== ZEAMMB73_Zm00001d046184 Peroxidase, Zea mays [K7VH58] ==

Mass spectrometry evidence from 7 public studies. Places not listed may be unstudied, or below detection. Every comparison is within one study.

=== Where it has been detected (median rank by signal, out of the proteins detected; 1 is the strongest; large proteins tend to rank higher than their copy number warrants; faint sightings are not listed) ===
- leaf  #200 of 1500 (3 studies, 30 to 320)
- root  #390 of 2200 (3 studies, 270 to 1500)
- leaf (Zea mays with Bipolaris maydis)  #340 of 680 (1 study)

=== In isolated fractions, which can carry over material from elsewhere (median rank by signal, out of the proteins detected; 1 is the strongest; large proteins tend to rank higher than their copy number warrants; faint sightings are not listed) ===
- leaf, depleted of abundant proteins  #120 of 2100 (1 study)

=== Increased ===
- drought (10 days) vs well-watered, in inbred B73 — RuBisCO-depleted leaf extracts of maize inbred B73 — 1.5-fold (n=3)

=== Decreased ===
- water stress vs well-watered — leaves of drought-sensitive popcorn inbred line L61 (Zea mays var. everta) — 2.6-fold (n=3)
- PEG osmotic stress vs control in tolerant line — leaves of popcorn maize seedlings of the osmotic-tolerant inbred line 1824-2 — quantified only in Tolerant control (n=3)
- PEG osmotic stress vs control in sensitive line — leaves of popcorn maize seedlings of the osmotic-sensitive inbred line 1877-3 — 16-fold (n=3)